== LRRC46 (Leucine-rich repeat-containing protein 46) in Homo sapiens [Q96FV0] ==

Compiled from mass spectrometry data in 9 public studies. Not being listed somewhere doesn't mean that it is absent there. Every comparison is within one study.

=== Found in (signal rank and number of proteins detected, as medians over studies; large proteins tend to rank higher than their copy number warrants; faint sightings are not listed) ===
air-liquid interface bronchial epithelial cultures (Homo sapiens with Rhinovirus C)  #570 of 1900 (1 study)
bronchoalveolar lavage fluid  #990 of 4600 (1 study)
nasal epithelium ALI culture  #1300 of 4300 (1 study)
honeycomb cyst airway  #1500 of 3500 (1 study)
nasal epithelium ALI culture (Homo sapiens with Severe acute respiratory syndrome coronavirus 2)  #1700 of 4300 (1 study)
small airway  #1600 of 2600 (1 study)
bronchial epithelial cells  #2400 of 3700 (1 study)
testis  #3900 of 5700 (1 study)
HUVEC  #4400 of 6500 (1 study)

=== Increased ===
miR-34a vs negative control siRNA [human HEK293T cells]: 1.3-fold (n=5)

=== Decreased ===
invasive carcinoma vs FOXJ1-negative epithelium [laser-microdissected epithelial cells from human fallopian tube lesions and high-grade serous carcinoma]: quantified only in FOXJ1 negative (n=6)
SARS-CoV-2 infection (72 h) vs mock infection [primary human nasal epithelial cells differentiated at air-liquid interface]: 1.6-fold (n=6)

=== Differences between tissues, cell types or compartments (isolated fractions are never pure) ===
FOXJ1-positive vs FOXJ1-negative epithelium [laser-microdissected epithelial cells from human fallopian tube lesions and high-grade serous carcinoma]: 4.6-fold higher (n=25)